Title: Ubiquinol-cytochrome c reductase hinge protein (LOC708660), Macaca mulatta

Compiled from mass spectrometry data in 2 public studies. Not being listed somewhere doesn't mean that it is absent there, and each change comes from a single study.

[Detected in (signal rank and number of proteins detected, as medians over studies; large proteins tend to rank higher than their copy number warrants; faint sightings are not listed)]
  heart  rank 200 of 3300 (1 study)
  hippocampus  rank 340 of 5800 (1 study)
  frontal pole  rank 370 of 6000 (1 study)
  supramarginal gyrus  rank 420 of 6200 (1 study)
  kidney  rank 430 of 5900 (1 study)
  skeletal muscle  rank 270 of 2000 (1 study)
  hypothalamus  rank 510 of 6100 (1 study)
  adrenal gland  rank 610 of 7100 (1 study)
  superior temporal gyrus  rank 570 of 6000 (1 study)
  stomach  rank 620 of 6600 (1 study)
  duodenum  rank 730 of 5900 (1 study)
  femoral artery  rank 710 of 3500 (1 study)
  lung  rank 960 of 6200 (1 study)
  thymus  rank 1000 of 6800 (1 study)
  fallopian tube  rank 1100 of 6400 (1 study)
  dorsolateral prefrontal cortex  rank 460 of 1100 (1 study)
  ileocecum  rank 1000 of 5300 (1 study)
  pancreas  rank 1100 of 5300 (1 study)
  femoral vein  rank 850 of 3300 (1 study)
  ovary  rank 1000 of 4400 (1 study)
  liver  rank 1100 of 4900 (1 study)
  uterus  rank 1100 of 4800 (1 study)
  spleen  rank 1400 of 6400 (1 study)
  facial skin  rank 1000 of 3400 (1 study)
  carotid artery  rank 1200 of 4500 (1 study)
  thyroid gland  rank 1300 of 5000 (1 study)
  pituitary gland  rank 1800 of 7200 (1 study)
  cecum  rank 2700 of 6500 (1 study)